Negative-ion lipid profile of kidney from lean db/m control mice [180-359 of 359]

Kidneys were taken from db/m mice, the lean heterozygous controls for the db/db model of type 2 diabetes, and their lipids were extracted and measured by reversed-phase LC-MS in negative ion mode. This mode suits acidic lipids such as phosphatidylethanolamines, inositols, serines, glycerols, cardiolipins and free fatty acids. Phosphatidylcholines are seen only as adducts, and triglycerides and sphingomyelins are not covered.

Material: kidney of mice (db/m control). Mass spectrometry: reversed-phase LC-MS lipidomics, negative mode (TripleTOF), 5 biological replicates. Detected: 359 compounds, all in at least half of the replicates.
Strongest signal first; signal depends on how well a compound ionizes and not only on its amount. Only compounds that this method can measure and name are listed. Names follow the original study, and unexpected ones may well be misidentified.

* PC 40:4
* PS 41:6
* PS 37:4
* PC 36:0
* PC 35:1
* PE P-42:4
* PC 30:1
* PG 42:10
* CL 72:5
* PG 38:5
* PE P-32:0
* PC 35:2
* PE 41:6
* PE 42:7
* CL 68:1
* PE 42:11
* LPE 17:0
* PG 38:3
* PC 33:1
* PC 39:5
* PC 33:2
* PE P-32:1
* PE 37:2
* CL 80:13
* PC 42:6
* PE P-36:0
* PI 37:4
* PE 42:8
* CL 76:11
* PC 42:9
* PG 44:10
* PG 36:0
* PE 40:2
* PC 37:4
* PE 40:10
* CL 76:3
* PE 35:1
* PC 40:0
* LPE 20:3
* CL 76:12
* PC 37:2
* PC 40:1
* PC 41:6
* PE 36:0
* PS 35:2
* PE P-40:2
* PE 35:3
* PG 38:2
* PC 40:2
* PC 44:12
* PG 42:11
* PC 42:1
* PA 42:2
* PE 42:2
* PE 30:0
* LPE 16:1
* PA 34:0
* PC 40:3
* PI 39:4
* PS 38:2
* PC 35:0
* CL 76:10
* PG 42:8
* PG 38:7
* PE 33:2
* PI 40:7
* PC 37:1
* PG 42:9
* LPE 19:0
* PE 40:1
* FA 24:3
* PG 32:1
* PE 44:3
* PC 28:0
* LPE 20:0
* LPE 20:1
* PC 37:3
* PE 42:1
* CL 82:1
* PI 35:2
* PC 32:3
* PE 34:4
* PG 36:5
* PA 36:4
* PC 39:4
* PE P-40:1
* CL 72:3
* PC 42:5
* CL 72:1
* CL 78:12
* PA 38:3
* LPE 22:4
* CL 76:9
* PC 44:4
* CL 76:8
* LPE 20:2
* CL 70:7
* PG 30:0
* PG 40:9
* CL 70:4
* PE P-33:1
* PS 42:9
* PE 39:1
* PA 42:1
* PE 43:4
* PE 35:0
* PS 42:7
* PC 42:4
* PC 44:10
* PC 44:1
* PC 42:7
* PG 34:3
* PC 24:6
* CerP 34:2
* PC 42:8
* PA 40:2
* PS 40:8
* PC 42:3
* PE 32:2
* PE 33:1
* PC 44:11
* PG 33:0
* PA 36:3
* PA 36:2
* PC 44:5
* PE 33:0
* PA 38:1
* LPE 17:1
* PE 41:1
* PA 36:1
* MGDG 34:1
* PA 38:6
* PE P-42:1
* PC 46:6
* PA 38:2
* CL 72:4
* PS 44:11
* PA 44:1
* PC 39:1
* PS 34:3
* PC 41:1
* PC 44:3
* PE 44:2
* PA 39:6
* PE 44:1
* CerP 34:1
* PA 35:1
* PA 34:1
* PS 42:10
* LPE 14:0
* PE P-30:0
* PC 46:5
* PC 46:4
* PS 32:1
* PA 34:2
* PC 34:1
* LPE 24:0
* PE P-38:0
* PE 31:1
* PC 43:2
* LPE 24:4
* LPE 22:1
* LPE 22:0
* PS 46:6
* PA 33:0
* PE 36:4
* PC 46:2
* PS 44:12
* PC 45:4
* PA 32:1
* PS 42:11
* LPE 24:1
* PA 44:12
* PE 43:1
* MGDG 26:0
* PC 43:1
* PC 48:6
* PC 46:1
* PI 42:10
* PS 42:1